Sodium/hydrogen exchanger 6 (SLC9A6), Homo sapiens

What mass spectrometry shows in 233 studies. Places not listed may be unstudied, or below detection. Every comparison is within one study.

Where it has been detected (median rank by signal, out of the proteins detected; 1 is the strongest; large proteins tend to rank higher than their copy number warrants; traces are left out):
- iPSC-derived cortical neurons  rank 580 of 4600 (1 study)
- 2-cell embryo  rank 1200 of 6100 (1 study)
- germinal vesicle oocytes  rank 1300 of 6000 (1 study)
- oocytes  rank 870 of 1900 (1 study)
- substantia nigra  rank 1700 of 5200 (1 study)
- hippocampal graft (Homo sapiens with Mus musculus)  rank 2100 of 7600 (1 study)
- CD4+ T cells  rank 2200 of 7700 (1 study)
- premotor cortex  rank 1500 of 3700 (1 study)
- cerebral cortex  rank 1900 of 5500 (4 studies, 1500 to 2700)
- white matter  rank 2200 of 6900 (1 study)
- temporal cortex  rank 1800 of 4800 (2 studies)
- differentiated neural progenitor cells  rank 2100 of 5900 (1 study)
- cerebral organoids  rank 2400 of 7200 (4 studies, 1900 to 4600)
- prefrontal cortex  rank 2600 of 8500 (1 study)
- dentate gyrus  rank 2100 of 4900 (1 study)
- olfactory bulb  rank 1800 of 3300 (1 study)
- iPSC-derived neurons  rank 2800 of 6900 (3 studies, 2400 to 4000)
- blood  rank 2000 of 3400 (1 study)
- vertebra bone marrow  rank 2500 of 5400 (1 study)
- hepatocyte-like cells  rank 2000 of 3300 (1 study)
- blastocyst  rank 2600 of 5800 (1 study)
- temporal artery  rank 2300 of 4200 (1 study)
- iPSC-derived dopaminergic neurons  rank 3300 of 8800 (1 study)
- temporal lobe  rank 2200 of 3800 (1 study)
- medulloblastoma  rank 3300 of 8200 (1 study)
- medulloblastoma tumor  rank 3400 of 8300 (1 study)
- frontal cortex  rank 2400 of 4100 (3 studies, 1600 to 4600)
- monocyte-derived macrophages  rank 2800 of 5700 (4 studies, 1700 to 3700)
- iPSC-derived midbrain dopaminergic neurons  rank 3100 of 6800 (2 studies, 2400 to 3800)
- BT-549 cells  rank 3100 of 7000 (1 study)
- OV231 cells  rank 3300 of 7200 (1 study)
- SK-MEL-28 cells  rank 4100 of 11000 (1 study)
- hippocampus  rank 2600 of 4200 (3 studies, 1200 to 3100)
- brainstem  rank 2500 of 4000 (1 study)
- parietal cortex  rank 2400 of 3700 (1 study)
- Flp-In T-REx 293 cells  rank 3700 of 8300 (1 study)
- LX-2 cells  rank 3500 of 7300 (2 studies, 3000 to 4000)
- occipital artery  rank 2700 of 4200 (1 study)
- perirhinal cortex  rank 2900 of 4900 (1 study)
- cortical organoids  rank 3100 of 5400 (2 studies, 2700 to 3500)
- colorectal cancer organoid cells  rank 3000 of 4700 (2 studies, 1700 to 4200)
- valve interstitial cells  rank 3800 of 7600 (1 study)
- glioblastoma  rank 3900 of 8300 (2 studies, 1300 to 6600)
- KBM-7 cells  rank 3800 of 7500 (1 study)
- K562 cells  rank 3700 of 7100 (3 studies, 2800 to 5400)
- entorhinal cortex  rank 3100 of 4800 (1 study)
- diffuse intrinsic pontine glioma cells  rank 2800 of 4100 (1 study)
- brain  rank 3200 of 5100 (3 studies, 1700 to 3200)
- OE33 cells  rank 3300 of 5500 (1 study)
- iPSC-derived microglia  rank 3200 of 5000 (2 studies, 1800 to 4500)
- T cells  rank 3300 of 5400 (1 study)
- N/TERT-1 keratinocytes  rank 3700 of 6900 (1 study)
- MRC-5 cells  rank 3500 of 5900 (1 study)
- induced neurons  rank 4000 of 7600 (3 studies, 3900 to 4400)
- HCCLM3 cells  rank 3500 of 5800 (1 study)
- HEK293 cells  rank 4000 of 7500 (7 studies, 1400 to 6000)
- iPSC-derived cardiomyocytes  rank 3700 of 6500 (3 studies, 3700 to 4900)
- A375R cells  rank 3500 of 5600 (1 study)
- brain organoids (Homo sapiens with Oropouche virus)  rank 3400 of 5200 (1 study)
- articular chondrocytes  rank 4000 of 7200 (1 study)
- NCI-H1975 cells  rank 4200 of 7900 (1 study)
- telencephalic organoids  rank 3600 of 5900 (1 study)
- U251 cells  rank 3900 of 6600 (2 studies, 3300 to 4500)
- HMC3 cells  rank 4300 of 8100 (2 studies, 3800 to 4700)
- MRC-5 cells (Homo sapiens with Simian adenovirus Y25 with Severe acute respiratory syndrome coronavirus 2)  rank 3700 of 5900 (1 study)
- NB1 cells  rank 3900 of 6700 (1 study)
- CA1 region of hippocampus  rank 3500 of 5300 (1 study)
- SNU-387 cells  rank 3900 of 6300 (2 studies, 2600 to 5100)
- heart left ventricle  rank 4000 of 6800 (2 studies, 3200 to 4800)
- dermal fibroblasts  rank 3700 of 5800 (3 studies, 3400 to 4000)
- H1299 cells  rank 4300 of 7500 (2 studies, 4200 to 4300)
- iPSC-derived macrophages  rank 4700 of 9100 (1 study)
- SW480 cells  rank 4600 of 8500 (3 studies, 4400 to 5900)
- iPSC-derived astrocytes (Homo sapiens with JC polyomavirus)  rank 4300 of 7600 (1 study)
- A549 cells (Homo sapiens with Influenza A virus)  rank 4700 of 8800 (2 studies, 4400 to 4900)
- SK-MEL-2 cells  rank 4500 of 8000 (1 study)
- hepatic stellate cells  rank 4000 of 6400 (1 study)
- OVCAR-3 cells  rank 4300 of 7300 (1 study)
- SW1990 cells  rank 4200 of 7000 (1 study)
- A549 cells  rank 4400 of 7800 (6 studies, 3800 to 5200)
- THP-1 macrophages  rank 3700 of 5500 (1 study)
- bone marrow mesenchymal stromal cells  rank 3900 of 5800 (1 study)
- microglia  rank 4300 of 7200 (1 study)
- lentoid bodies  rank 4700 of 8700 (1 study)
- HEK293T cells  rank 4300 of 7100 (6 studies, 3800 to 5600)
- thoracic aorta  rank 4200 of 6800 (1 study)
- MM.1S cells  rank 3700 of 5400 (1 study)
- PC-3 cells  rank 4200 of 6900 (3 studies, 3200 to 4700)
- fibroblasts  rank 4500 of 7600 (1 study)
- synovial fibroblasts  rank 4000 of 6000 (1 study)
- GAMG cells  rank 4300 of 7000 (2 studies, 4200 to 4500)
- placenta barrier model  rank 4400 of 7000 (1 study)
- LS1034 cells  rank 4600 of 7900 (1 study)
- SNU-423 cells  rank 4200 of 6600 (1 study)
- A549-hACE2 cells (Homo sapiens with Severe acute respiratory syndrome coronavirus 2)  rank 4300 of 6700 (1 study)
- HAP1 cells  rank 4400 of 7100 (5 studies, 2300 to 4700)
- iPSC-derived neural cells  rank 4800 of 8300 (1 study)
- MDA-MB-231 cells  rank 4400 of 7000 (7 studies, 3600 to 5600)
- Calu-3 cells  rank 4500 of 7400 (1 study)
- NCI-H1568 cells  rank 4500 of 7200 (1 study)
- A549-hACE2 cells  rank 4400 of 6700 (1 study)
- MIA PaCa-2 cells  rank 4400 of 6900 (4 studies, 4000 to 4900)
- synovial membrane  rank 4500 of 7000 (1 study)
- PANC-1 cells  rank 4800 of 7800 (1 study)
- OPM-2 cells  rank 4900 of 8100 (1 study)
- HT-1080 cells  rank 5000 of 8200 (1 study)
- proximal tubular epithelial cells  rank 4400 of 6400 (1 study)
- pancreatic islets  rank 4600 of 6900 (1 study)
- HepG2 cells  rank 4600 of 6900 (2 studies, 3800 to 5400)
- Calu-3 cells (Homo sapiens with Severe acute respiratory syndrome coronavirus 2)  rank 4800 of 7400 (1 study)
- MCF7 cells  rank 4900 of 7900 (4 studies, 4200 to 5500)
- cancer-associated fibroblasts  rank 4600 of 6700 (2 studies, 4300 to 4800)
- kidney tubular epithelial cells  rank 5400 of 9200 (1 study)
- SaOS-2 cells  rank 4700 of 7000 (1 study)
- retinal pigment epithelium  rank 4700 of 7100 (1 study)
- LPS141 cells  rank 5100 of 8200 (1 study)
- 1BR3-hTERT cells  rank 4900 of 7400 (1 study)
- MFM223 and MDA-MB-231 cells  rank 4800 of 6900 (1 study)
- organotypic epidermis  rank 4700 of 6700 (1 study)
- A431 cells  rank 5200 of 8000 (2 studies, 4900 to 5400)
- cultured cancer cells  rank 5300 of 8300 (1 study)
- U2OS cells  rank 5400 of 8700 (1 study)
- NCI-H2030 cells  rank 5100 of 7900 (1 study)
- GSC456 glioblastoma stem cells  rank 4900 of 7000 (1 study)
- iPSC-derived neuronal cells  rank 5100 of 7600 (1 study)
- Jurkat cells  rank 5100 of 7600 (2 studies, 4900 to 5300)
- Huh7 cells  rank 5000 of 7300 (4 studies, 3300 to 6600)
- U-87 MG cells  rank 5100 of 7400 (1 study)
- HCT116 cells  rank 5500 of 8500 (4 studies, 4700 to 6400)
- MDA-MB-468 cells  rank 6200 of 11000 (1 study)
- embryoid bodies  rank 5900 of 9500 (1 study)
- induced pluripotent stem cells  rank 5300 of 7800 (3 studies, 5200 to 5900)
- HMy2.C1R cells  rank 5300 of 7700 (1 study)
- LS180 cells  rank 6300 of 11000 (1 study)
- endothelial colony forming cells  rank 5600 of 8300 (1 study)
- KYSE-270 cells  rank 5600 of 8300 (1 study)
- lung endothelial cells  rank 5700 of 8500 (1 study)
- blood outgrowth endothelial cells  rank 5700 of 8300 (1 study)
- kidney endothelial cells  rank 5700 of 8500 (1 study)
- ARPE-19 cells  rank 5700 of 8300 (1 study)
- prostate cancer cells  rank 6200 of 9600 (1 study)
- NCI-H929 cells  rank 5800 of 8500 (1 study)
- T-REx-293 cells  rank 6000 of 8900 (1 study)
- aortic endothelial cells  rank 5900 of 8600 (1 study)
- COR-L24 cells  rank 5900 of 8500 (1 study)
- 1321N1 cells  rank 7500 of 11000 (1 study)

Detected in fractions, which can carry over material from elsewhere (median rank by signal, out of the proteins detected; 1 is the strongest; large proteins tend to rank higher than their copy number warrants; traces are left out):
- plasma cells, cell surface  rank 530 of 3500 (1 study)
- A549 cells, early endosomes (Homo sapiens with Influenza A virus)  rank 1000 of 7400 (1 study)
- iPSC-derived motor neurons, synaptosomes  rank 720 of 3300 (1 study)
- MM.1S cells, cell surface  rank 810 of 2900 (1 study)
- neuroblastoma xenograft, plasma membrane  rank 1000 of 4300 (1 study)
- NBL-S cells, plasma membrane  rank 1200 of 4800 (1 study)
- A549 cells, late endosomes (Homo sapiens with Influenza A virus)  rank 1600 of 7200 (1 study)

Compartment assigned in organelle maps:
- Golgi apparatus, including endosome and lysosome  HCC827 cells, MCF7 cells, NCI-H322 cells
- cytoplasm (UniProt gives endosome membrane and recycling endosome membrane)  MRC-5 cells
- plasma membrane  HFFF2 cells

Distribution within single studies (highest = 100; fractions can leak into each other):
- BT-549 cells 100, HCC1937 cells 73, HCC1187 cells 60, MCF7 cells 53, down to LCC2 cells 31
- BT-549 cells 100, MDA-MB-231 cells 82, MDA-MB-468 cells 74, HCC2157 cells 65, down to MDA-MB-453 cells 42
- Kasumi-10 cells 100, BE-13 cells 100, MOLT-13 cells 90, TALL-104 cells 89, down to TANOUE cells 16
- NCI-H1975 cells 100, SK-MEL-2 cells 85, MCF7 cells 75, A431 cells 65, down to SK-MEL-147 cells 22
- fractions of MDA-MB-231 cells: large extracellular vesicles 100, motile vesicles 89, blebbisomes 52, small extracellular vesicles 46

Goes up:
- BRAF-inhibitor-resistant human A375R melanoma cells selected with PLX4032 vs human A375 melanoma cells | BRAF-inhibitor-resistant A375R vs parental A375, both DMSO-treated | 1.8-fold (n=4)
- 10-week cortical organoids differentiated from human induced pluripotent stem cells vs human induced pluripotent stem cells (UCLiOO017-A-1 line) | cortical organoids (IDMA medium) vs undifferentiated iPSCs | quantified only in IDMA organoid (n=3)
- 10-week cortical organoids differentiated from human induced pluripotent stem cells vs human induced pluripotent stem cells (UCLiOO017-A-1 line) | cortical organoids (BrainPhys medium) vs undifferentiated iPSCs | quantified only in BrainPhys organoid (n=3)
- cultured human cells | STM METTL3 inhibitor vs DMSO | 1.3-fold (n=4)
- human neural stem cells differentiated in culture for 14 days vs human neural stem cells in culture | 14 days of differentiation (PBS) vs undifferentiated | 1.7-fold (n=3)
- patient-derived GNS166 glioma stem cells cultured as adherent neural stem cell cultures | 5 µM FRB44 vs untreated | 2.1-fold (n=4)
- patient-derived GNS166 glioma stem cells cultured as adherent neural stem cell cultures | 5 µM FRB56 vs untreated | 1.9-fold (n=4)
- human HFFF-TERT fibroblasts, cell-surface glycoprotein enrichment | vaccinia virus infection (18 h) vs mock | 1.8-fold (n=2)
- human hiPSC-derived Ngn2-induced neurons vs human hiPSCs | Ngn2-induced neurons (18 days) vs hiPSCs | 43-fold (n=2)
- H9 human embryonic stem cells differentiating into induced neurons by NGN2 induction | day 2 vs day 0 of neuronal differentiation | 1.3-fold (n=2)
- H9 human embryonic stem cells differentiating into induced neurons by NGN2 induction | day 8 vs day 0 of neuronal differentiation | 1.8-fold (n=2)
- H9 human embryonic stem cells differentiating into induced neurons by NGN2 induction | day 10 vs day 0 of neuronal differentiation | 1.7-fold (n=2)
- H9 human embryonic stem cells differentiating into induced neurons by NGN2 induction | day 12 vs day 0 of neuronal differentiation | 1.7-fold (n=2)
- human iPSC-derived cells carrying doxycycline-inducible NGN2, cultured feeder-free | day 7 of neuronal induction vs undifferentiated iPSCs | 2.1-fold (n=3)
- human iPSC-derived cells carrying doxycycline-inducible NGN2, cultured feeder-free | day 14 of neuronal induction vs undifferentiated iPSCs | 3-fold (n=3)
- human induced pluripotent stem cells differentiated into keratinocytes in culture | day 17 of differentiation vs day 0 | 1.9-fold (n=5)
- human KOLF2.1J iPSCs differentiated into neurons in culture | day 28 of neuronal differentiation vs undifferentiated iPSCs | 9.6-fold (n=5)
- human Ff-I01 iPSCs differentiated into hepatocyte-like cells in 2D culture | day 13 of differentiation vs day 0 iPSCs | 1.7-fold (n=3)
- human Ff-I01 iPSCs differentiated into hepatocyte-like cells in 2D culture | day 17 of differentiation vs day 0 iPSCs | 3.1-fold (n=2)
- human Ff-I01 iPSCs differentiated into hepatocyte-like cells in 2D culture | day 21 of differentiation vs day 0 iPSCs | 2.1-fold (n=3)
- lysosomes isolated by Lyso-IP from human K562 CRISPRi cells (total lysosomal extract) | ATP6V1E1 knockdown vs non-targeting control | 1.7-fold (n=3)
- human LNCaP cells | compound T (48 h) vs DMSO | 1.7-fold (n=3)
- human MCF7 breast cancer cells | long-term estrogen-deprived (LTED) vs parental, both serum-starved and unstimulated | 1.5-fold (n=3)
- human MCF7 breast cancer cells | long-term estrogen-deprived (LTED) cells in their own estrogen-free medium vs parental cells in normal medium | 1.7-fold (n=3)
- human MCF7 breast cancer cells | long-term estrogen deprivation vs parental regular medium | 1.7-fold (n=3)
- human MDA-MB-231 breast cancer cells | palbociclib (7 days) vs DMSO, in serum-containing medium | 1.4-fold (n=2)
- human MDA-MB-231 breast cancer cells | palbociclib (7 days) vs DMSO, serum-free medium for the last 24 h | 1.4-fold (n=3)
- human ReNcell neural stem cells differentiated into neurons | day 8 vs day 0 of neuronal induction, 2D culture | 1.4-fold (n=2)
- human ReNcell neural stem cells differentiated into neurons | day 8 vs day 0 of neuronal induction, 3D culture | 1.6-fold (n=2)
- human RPE1 cells arrested in G1 with palbociclib | palbociclib alone (enlarged) vs palbociclib plus Torin1 for 6 days | 1.5-fold (n=3)
- human RPE1 cells arrested in G1 with palbociclib | enlarged cells vs contact-inhibited cells, both in palbociclib for 6 days | 1.4-fold (n=3)
- human SEM B-cell acute lymphoblastic leukemia cells carrying an auxin-inducible degron on CTCF | CTCF degradation by IAA (48 h) vs untreated | 1.3-fold (n=3)
- human SH-SY5Y neuroblastoma cells | differentiated vs undifferentiated, wild type | 2.2-fold (n=3)
- human SH-SY5Y neuroblastoma cells | retinoic acid in 3% FBS for 6 days vs undifferentiated | 2.8-fold (n=3)
- intact dorsal forebrain-enriched telencephalic organoids grown from human H9 embryonic stem cells | day 90 vs day 60 | 1.4-fold (n=3)
- PMA-differentiated human THP-1 macrophages vs human THP-1 cells | PMA-differentiated M0 macrophages vs undifferentiated THP-1 monocytes | 3-fold (n=3)
- tissue-engineered human veins | reconditioning with whole blood vs decellularized | 2.7-fold (n=15)

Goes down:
- human 22Rv1 prostate cancer cells vs human RWPE-1 benign prostate epithelial cells | 22Rv1 prostate cancer cells vs benign RWPE-1 cells, both in MEM | 2.7-fold (n=3)
- human A549 lung carcinoma cells | cisplatin vs dimethylformamide vehicle | 1.9-fold (n=5)
- surgically resected breast tissue from patients with triple-negative breast cancer | triple-negative breast tumor vs matched adjacent non-tumor tissue | 1.6-fold (n=9)
- human HEK293T cells | MARCHF6 knockout vs non-targeting control | 1.3-fold (n=3)
- human K029A melanoma cells | chronic BRAF-inhibitor resistant vs parental, both DMSO-treated | 1.8-fold (n=3)
- human K562 chronic myeloid leukemia cells and their imatinib-resistant derivative ImR | imatinib-resistant ImR vs parental K562, both drug-free | 1.4-fold (n=4)
- human LNCaP prostate cancer cells vs human RWPE-1 benign prostate epithelial cells | LNCaP prostate cancer cells vs benign RWPE-1 cells, both in MEM | 1.5-fold (n=3)
- human MM.1S multiple myeloma cells | E14 (1 µM, 18 h) vs DMSO | 2.4-fold (n=4)
- human U937 promonocytic cells | DON plus prostratin vs untreated | 1.3-fold (n=3)
- human UM-Chor1 chordoma cells expressing Cas9 | TBXT-inhibiting DARPin D4 vs control DARPin E3_5, both with non-targeting sgRNA | 1.9-fold (n=3)
- human UM-Chor1 chordoma cells expressing Cas9 | TBXT-inhibiting DARPin D4 vs control DARPin E3_5, both with IGFBP3 knockout | 2.2-fold (n=3)

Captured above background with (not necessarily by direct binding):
- anti-HA pull-downs from human glioblastoma cells | CD47 pull-down vs control vector | quantified only in CD47 full length (n=3)
- anti-FLAG pull-downs from human HEK293 cells | FLAG-ACAD11 pull-down vs empty vector control pull-down | 3.7-fold (n=5)
- GFP-Trap pull-downs from human HEK293 cells overexpressing EGFP-tagged constructs | EGFP-MAST1 truncation mast27 pull-down vs EGFP alone | quantified only in MAST1 trunc 27 (n=3)
- GFP-Trap pull-downs from human HEK293 cells overexpressing EGFP-tagged constructs | EGFP-MAST1 truncation mast116 pull-down vs EGFP alone | quantified only in MAST1 trunc 116 (n=3)
- GFP-Trap pull-downs from human HEK293 cells overexpressing EGFP-tagged constructs | EGFP-MAST1 truncation mast168 pull-down vs EGFP alone | quantified only in MAST1 trunc 168 (n=3)
- acyl-biotin exchange pull-downs from human HEK293T cells | with hydroxylamine vs without hydroxylamine | quantified only in with hydroxylamine (n=2)
- streptavidin pull-downs of APEX2-biotinylated proteins from human HEK293T cells | endosome APEX2 (2xFYVE) vs cytosolic APEX2 (NES) | 4-fold (n=3)
- streptavidin pull-downs of APEX2-biotinylated proteins from human HEK293T cells | late endosome/lysosome APEX2 (LAMTOR1) vs cytosolic APEX2 (NES) | 3-fold (n=3)
- anti-galectin-9 immunoprecipitates from human monocyte-derived dendritic cells vs anti-IgG isotype control immunoprecipitates from human monocyte-derived dendritic cells | galectin-9 IP vs isotype IgG IP | quantified only in Gal9 IP (n=3)
- APEX2 proximity-labelling streptavidin pull-downs from human U2OS Flp-In T-REx cells expressing mitochondria-anchored FRB-FIS1 | APEX2-ULK1 wild type vs APEX2 alone, both tethered to mitochondria | quantified only in ULK1 wild-type (n=3)

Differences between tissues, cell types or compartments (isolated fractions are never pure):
- Homo sapiens A549 cells | late vs early endosomes, infected without amphotericin B | 1.7-fold lower (n=3)
- extracellular vesicles isolated by density gradient from postmortem brain tissue of individuals with Alzheimer's disease | density fraction 4 (endo-lysosomal-enriched EVs) vs fraction 1 (plasma membrane-enriched EVs) | 1.9-fold higher (n=8)
- Homo sapiens CD4+ T cells | membrane/organelle fraction vs cytosol, resting cells | 3-fold higher (n=3)
- cortical brain tissue of healthy adult humans | isolated cerebral vessels vs bulk cortical tissue | 3.1-fold lower (n=4)
- extracellular vesicles from human MDA-MB-231 breast cancer cells | MoVes vs small EVs | 2-fold higher (n=3)
- human neural stem cells | nucleus vs cytosol | 1.6-fold higher (n=4)

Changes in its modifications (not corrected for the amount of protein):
- K560 ubiquitylation (GlyGly on lysine) (Q92581): left atrial appendage tissue of patients undergoing cardiac valve surgery | atrial fibrillation vs sinus rhythm | 1.6-fold higher (n=3)
- S621 phosphorylation (Q92581): human T24 bladder cancer cells | hypoxia and glucose deprivation vs normoxia and glucose-replete | 3.4-fold higher (n=3)
- S621 phosphorylation (Q92581): human U251 glioblastoma cells | 10 µM ALGERNON (72 h) vs untreated | 1.8-fold lower (n=4)